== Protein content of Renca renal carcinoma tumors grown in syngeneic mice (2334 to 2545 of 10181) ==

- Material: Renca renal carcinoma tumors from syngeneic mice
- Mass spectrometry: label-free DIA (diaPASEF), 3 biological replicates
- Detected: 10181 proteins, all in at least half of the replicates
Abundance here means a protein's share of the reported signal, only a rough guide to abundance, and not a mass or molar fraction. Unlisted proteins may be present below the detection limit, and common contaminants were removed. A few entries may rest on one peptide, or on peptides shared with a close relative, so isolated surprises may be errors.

- Acyl-CoA-binding domain-containing protein 5 (Acbd5) [61 ppm]
- Phosphoribosyl pyrophosphate synthase-associated protein 1 (Prpsap1) [61 ppm]
- Aldo-keto reductase family 1 member C18 (Akr1c18) [61 ppm]
- 2-oxoglutarate and iron-dependent oxygenase domain-containing protein 3 (Ogfod3) [61 ppm]
- Fatty-acid amide hydrolase 1 (Faah) [61 ppm]
- Migration and invasion enhancer 1 (Mien1) [61 ppm]
- Large ribosomal subunit protein uL13m (Mrpl13) [61 ppm]
- Copine-1 (Cpne1) [61 ppm]
- Tyrosine-protein phosphatase non-receptor type 23 (Ptpn23) [61 ppm]
- COP9 signalosome complex subunit 6 (Cops6) [61 ppm]
- ADP-ribosylation factor GTPase-activating protein 1 (Arfgap1) [61 ppm]
- Polyglutamine-binding protein 1 (Pqbp1) [61 ppm]
- U4/U6 small nuclear ribonucleoprotein Prp3 (Prpf3) [61 ppm]
- Signal transducer and activator of transcription 2 (Stat2) [61 ppm]
- Putative RNA-binding protein Luc7-like 1 (Luc7l) [61 ppm]
- 1-phosphatidylinositol 4,5-bisphosphate phosphodiesterase gamma-2 (Plcg2) [61 ppm]
- Serine/threonine-protein kinase mTOR (Mtor) [61 ppm]
- Class II histocompatibility antigen, M alpha chain (H2-DMa) [60 ppm]
- Zinc finger homeobox protein 4 (Zfhx4) [60 ppm]
- Dedicator of cytokinesis protein 9 (Dock9) [60 ppm]
- Mitochondrial import inner membrane translocase subunit TIM16 (Pam16) [60 ppm]
- Exonuclease 1 (Exo1) [60 ppm]
- Dihydroorotate dehydrogenase (quinone), mitochondrial (Dhodh) [60 ppm]
- Lysophosphatidic acid phosphatase type 6 (Acp6) [60 ppm]
- Splicing factor 3A subunit 2 (Sf3a2) [60 ppm]
- Galactose mutarotase (Galm) [60 ppm]
- Cullin-3 (Cul3) [60 ppm]
- Desmin (Des) [60 ppm]
- Maleylacetoacetate isomerase (Gstz1) [60 ppm]
- Nuclear cap-binding protein subunit 1 (Ncbp1) [60 ppm]
- Dol-P-Man:Man(7)GlcNAc(2)-PP-Dol alpha-1,6-mannosyltransferase (Alg12) [60 ppm]
- Hydroxymethylglutaryl-CoA synthase, cytoplasmic (Hmgcs1) [60 ppm]
- Geranylgeranyl transferase type-2 subunit alpha (Rabggta) [60 ppm]
- Heterogeneous nuclear ribonucleoprotein L-like (Hnrnpll) [60 ppm]
- Sigma non-opioid intracellular receptor 1 (Sigmar1) [60 ppm]
- Nuclear autoantigenic sperm protein (Nasp) [60 ppm]
- Dol-P-Glc:Glc(2)Man(9)GlcNAc(2)-PP-Dol alpha-1,2-glucosyltransferase (Alg10b) [60 ppm]
- Protein kinase C delta type (Prkcd) [60 ppm]
- DENN domain-containing protein 4C (Dennd4c) [60 ppm]
- Branched-chain-amino-acid aminotransferase, cytosolic (Bcat1) [60 ppm]
- Pinin (Pnn) [60 ppm]
- Serine/threonine-protein phosphatase 5 (Ppp5c) [60 ppm]
- Microtubule nucleation factor SSNA1 (Ssna1) [59 ppm]
- Signal transducer and activator of transcription 5B (Stat5b) [59 ppm]
- Acetyl-coenzyme A transporter 1 (Slc33a1) [59 ppm]
- Dual specificity mitogen-activated protein kinase kinase 1 (Map2k1) [59 ppm]
- Endoribonuclease LACTB2 (Lactb2) [59 ppm]
- Ribosome biogenesis protein BOP1 (Bop1) [59 ppm]
- COMM domain-containing protein 3 (Commd3) [59 ppm]
- Lysosomal cobalamin transport escort protein LMBD1 (Lmbrd1) [59 ppm]
- Arf-GAP with coiled-coil, ANK repeat and PH domain-containing protein 2 (Acap2) [59 ppm]
- Tyrosine-protein kinase BAZ1B (Baz1b) [59 ppm]
- ATP-dependent zinc metalloprotease YME1L1 (Yme1l1) [59 ppm]
- WD repeat domain phosphoinositide-interacting protein 3 (Wdr45b) [59 ppm]
- Ceramide synthase 5 (Cers5) [59 ppm]
- Nuclear pore complex protein Nup214 (Nup214) [59 ppm]
- Armadillo repeat-containing protein 10 (Armc10) [59 ppm]
- Protein FRG1 (Frg1) [59 ppm]
- Partner of Y14 and mago (Pym1) [59 ppm]
- NAD kinase (Nadk) [59 ppm]
- Ras-related protein Rab-31 (Rab31) [59 ppm]
- Lipoma-preferred partner homolog (Lpp) [59 ppm]
- Glia maturation factor beta (Gmfb) [59 ppm]
- Aladin (Aaas) [59 ppm]
- Serine/threonine-protein phosphatase 2A 56 kDa regulatory subunit alpha isoform (Ppp2r5a) [59 ppm]
- Serine/threonine-protein kinase 4 (Stk4) [59 ppm]
- Complement component receptor 1-like protein (Cr1l) [58 ppm]
- Ribonucleoprotein PTB-binding 1 (Raver1) [58 ppm]
- Mitochondrial Rho GTPase 2 (Rhot2) [58 ppm]
- GDP-L-fucose synthase (Gfus) [58 ppm]
- Cytokine-like nuclear factor N-PAC (Glyr1) [58 ppm]
- Lysosomal dipeptide transporter MFSD1 (Mfsd1) [58 ppm]
- Mitogen-activated protein kinase 14 (Mapk14) [58 ppm]
- Type 2 phosphatidylinositol 4,5-bisphosphate 4-phosphatase (Pip4p2) [58 ppm]
- Galactocerebrosidase (Galc) [58 ppm]
- Epidermal growth factor receptor substrate 15-like 1 (Eps15l1) [58 ppm]
- Large ribosomal subunit protein uL18m (Mrpl18) [58 ppm]
- Complement factor B (Cfb) [58 ppm]
- Thymidylate kinase (Dtymk) [58 ppm]
- Mitochondrial import inner membrane translocase subunit Tim9 (Timm9) [58 ppm]
- Eukaryotic translation elongation factor 1 epsilon-1 (Eef1e1) [58 ppm]
- Small ribosomal subunit protein uS14 (Rps29) [58 ppm]
- Calcium-binding and spermatid-specific protein 1 (Cabs1) [58 ppm]
- CUGBP Elav-like family member 1 (Celf1) [58 ppm]
- Rab3 GTPase-activating protein non-catalytic subunit (Rab3gap2) [58 ppm]
- Testin (Tes) [58 ppm]
- Pre-mRNA-splicing factor 38A (Prpf38a) [58 ppm]
- Ubiquitin carboxyl-terminal hydrolase 4 (Usp4) [58 ppm]
- Phosphoacetylglucosamine mutase (Pgm3) [58 ppm]
- 2-hydroxyacyl-CoA lyase 1 (Hacl1) [58 ppm]
- THO complex subunit 2 (Thoc2) [58 ppm]
- Small ribosomal subunit protein uS11m (Mrps11) [58 ppm]
- Receptor-type tyrosine-protein phosphatase alpha (Ptpra) [58 ppm]
- H-2 class II histocompatibility antigen, E-B beta chain (H2-Eb1) [57 ppm]
- ATP-binding cassette sub-family B member 6 (Abcb6) [57 ppm]
- ADP-ribosylation factor-like protein 2 (Arl2) [57 ppm]
- CD151 antigen (Cd151) [57 ppm]
- Nucleolysin TIAR (Tial1) [57 ppm]
- Tubulin gamma-1 chain (Tubg1) [57 ppm]
- Apolipoprotein C-I (Apoc1) [57 ppm]
- E3 ubiquitin-protein ligase UBR5 (Ubr5) [57 ppm]
- CD2-associated protein (Cd2ap) [57 ppm]
- Coiled-coil domain-containing protein 171 (Ccdc171) [57 ppm]
- Endothelin-converting enzyme 1 (Ece1) [57 ppm]
- Reticulocalbin-1 (Rcn1) [57 ppm]
- Tyrosine-protein phosphatase non-receptor type 11 (Ptpn11) [57 ppm]
- Collagen alpha-1(XVIII) chain (Col18a1) [57 ppm]
- Beta-catenin-like protein 1 (Ctnnbl1) [57 ppm]
- FAD-linked sulfhydryl oxidase ALR (Gfer) [57 ppm]
- Interferon-inducible double-stranded RNA-dependent protein kinase activator A (Prkra) [57 ppm]
- Guanine nucleotide-binding protein G(q) subunit alpha (Gnaq) [57 ppm]
- Cell cycle and apoptosis regulator protein 2 (Ccar2) [57 ppm]
- A-kinase anchor protein 8 (Akap8) [57 ppm]
- Lanosterol 14-alpha demethylase (Cyp51a1) [57 ppm]
- RNA-binding protein with serine-rich domain 1 (Rnps1) [57 ppm]
- Small ribosomal subunit protein bS1m (Mrps28) [57 ppm]
- Ras-related protein Rab-32 (Rab32) [57 ppm]
- Peroxisomal trans-2-enoyl-CoA reductase (Pecr) [57 ppm]
- Switch-associated protein 70 (Swap70) [57 ppm]
- Synaptobrevin homolog YKT6 (Ykt6) [56 ppm]
- Serine/threonine-protein phosphatase 2A 55 kDa regulatory subunit B alpha isoform (Ppp2r2a) [56 ppm]
- Pescadillo homolog (Pes1) [56 ppm]
- U3 small nucleolar RNA-interacting protein 2 (Rrp9) [56 ppm]
- Septin-8 (Septin8) [56 ppm]
- U6 snRNA-associated Sm-like protein LSm4 (Lsm4) [56 ppm]
- Cyclin-dependent kinase 5 (Cdk5) [56 ppm]
- E3 UFM1-protein ligase 1 (Ufl1) [56 ppm]
- Nucleoporin NUP35 (Nup35) [56 ppm]
- Double-strand-break repair protein rad21 homolog (Rad21) [56 ppm]
- Symplekin (Sympk) [56 ppm]
- Phostensin (Ppp1r18) [56 ppm]
- Protein phosphatase 1A (Ppm1a) [56 ppm]
- Zinc finger CCCH-type antiviral protein 1 (Zc3hav1) [56 ppm]
- Small ribosomal subunit protein uS17m (Mrps17) [56 ppm]
- Peptidoglycan recognition protein 1 (Pglyrp1) [56 ppm]
- Complement factor H (Cfh) [56 ppm]
- Ubiquilin-2 (Ubqln2) [56 ppm]
- Syntaxin-binding protein 3 (Stxbp3) [56 ppm]
- Serine/threonine-protein phosphatase 4 catalytic subunit (Ppp4c) [56 ppm]
- WD repeat-containing protein 91 (Wdr91) [56 ppm]
- Plasma protease C1 inhibitor (Serping1) [56 ppm]
- MKI67 FHA domain-interacting nucleolar phosphoprotein (Nifk) [56 ppm]
- ATP-dependent clpX-like chaperone, mitochondrial (Clpx) [56 ppm]
- LIM and senescent cell antigen-like-containing domain protein 1 (Lims1) [56 ppm]
- Replication protein A 14 kDa subunit (Rpa3) [56 ppm]
- 2',5'-phosphodiesterase 12 (Pde12) [56 ppm]
- Dihydroxyacetone phosphate acyltransferase (Gnpat) [56 ppm]
- Tapasin-related protein (Tapbpl) [56 ppm]
- E3 ubiquitin-protein ligase DTX3L (Dtx3l) [56 ppm]
- Glycine cleavage system H protein, mitochondrial (Gcsh) [56 ppm]
- NPC intracellular cholesterol transporter 1 (Npc1) [56 ppm]
- FAS-associated factor 1 (Faf1) [56 ppm]
- T-cell immunomodulatory protein (Itfg1) [56 ppm]
- Elongator complex protein 1 (Elp1) [55 ppm]
- Serine/threonine-protein kinase Nek9 (Nek9) [55 ppm]
- Probable G-protein coupled receptor 141 (Gpr141) [55 ppm]
- WD repeat-containing protein 5 (Wdr5) [55 ppm]
- Cleavage and polyadenylation specificity factor subunit 1 (Cpsf1) [55 ppm]
- Nuclear pore complex protein Nup160 (Nup160) [55 ppm]
- COP9 signalosome complex subunit 7a (Cops7a) [55 ppm]
- WASH complex subunit 4 (Washc4) [55 ppm]
- N-acylglucosamine 2-epimerase (Renbp) [55 ppm]
- Arpin (Arpin) [55 ppm]
- Protein tyrosine phosphatase type IVA 2 (Ptp4a2) [55 ppm]
- Leukocyte elastase inhibitor A (Serpinb1a) [55 ppm]
- Bcl-2-like protein 13 (Bcl2l13) [55 ppm]
- Ferrochelatase, mitochondrial (Fech) [55 ppm]
- Metastasis-associated protein MTA1 (Mta1) [55 ppm]
- Pre-mRNA-splicing factor SYF1 (Xab2) [55 ppm]
- Transcription factor BTF3 homolog 4 (Btf3l4) [55 ppm]
- General transcription and DNA repair factor IIH helicase/translocase subunit XPB (Ercc3) [55 ppm]
- Protein RRP5 homolog (Pdcd11) [55 ppm]
- Anamorsin (Ciapin1) [55 ppm]
- Unconventional myosin-IXa (Myo9a) [55 ppm]
- Sphingomyelin phosphodiesterase 4 (Smpd4) [55 ppm]
- Protein phosphatase 1B (Ppm1b) [55 ppm]
- Charged multivesicular body protein 1B2 (Chmp1b2) [55 ppm]
- Cytosolic Fe-S cluster assembly factor NUBP2 (Nubp2) [55 ppm]
- La-related protein 4 (Larp4) [55 ppm]
- Transmembrane protein 254 (Tmem254) [55 ppm]
- Beta-mannosidase (Manba) [55 ppm]
- SWI/SNF-related matrix-associated actin-dependent regulator of chromatin subfamily B member 1 (Smarcb1) [55 ppm]
- Transcription factor BTF3 (Btf3) [55 ppm]
- Bifunctional arginine demethylase and lysyl-hydroxylase JMJD6 (Jmjd6) [55 ppm]
- VPS35 endosomal protein-sorting factor-like (Vps35l) [55 ppm]
- (3R)-3-hydroxyacyl-CoA dehydrogenase (Hsd17b8) [55 ppm]
- La-related protein 1 (Larp1) [55 ppm]
- Brefeldin A-inhibited guanine nucleotide-exchange protein 3 (Arfgef3) [55 ppm]
- Tyrosine-protein kinase Lyn (Lyn) [54 ppm]
- Putative large ribosomal subunit protein eL32' (Rpl32-ps) [54 ppm]
- U6 snRNA-associated Sm-like protein LSm7 (Lsm7) [54 ppm]
- Transformer-2 protein homolog beta (Tra2b) [54 ppm]
- Kinesin light chain 1 (Klc1) [54 ppm]
- Splicing factor U2AF 26 kDa subunit (U2af1l4) [54 ppm]
- Serum paraoxonase/arylesterase 1 (Pon1) [54 ppm]
- COX assembly mitochondrial protein homolog (Cmc1) [54 ppm]
- Vacuolar protein sorting-associated protein 16 homolog (Vps16) [54 ppm]
- TRIO and F-actin-binding protein (Triobp) [54 ppm]
- Putative divalent cation/proton antiporter TMEM165 (Tmem165) [54 ppm]
- Zinc finger protein ZPR1 (Zpr1) [54 ppm]
- Ribosomal protein eL22-like 1 (Rpl22l1) [54 ppm]
- Nucleoporin SEH1 (Seh1l) [54 ppm]
- Periodic tryptophan protein 1 homolog (Pwp1) [54 ppm]
- Basement membrane-specific heparan sulfate proteoglycan core protein (Hspg2) [54 ppm]
- Enoyl-[acyl-carrier-protein] reductase, mitochondrial (Mecr) [54 ppm]
- Coiled-coil domain-containing protein 22 (Ccdc22) [54 ppm]
- Ectonucleoside triphosphate diphosphohydrolase 1 (Entpd1) [54 ppm]
- RNA-binding protein 25 (Rbm25) [54 ppm]
- Mitochondrial import inner membrane translocase subunit Tim13 (Timm13) [54 ppm]
- Major facilitator superfamily domain-containing protein 10 (Mfsd10) [54 ppm]
- Nuclear receptor-binding protein (Nrbp1) [54 ppm]
- Ubiquitin-like modifier-activating enzyme 6 (Uba6) [54 ppm]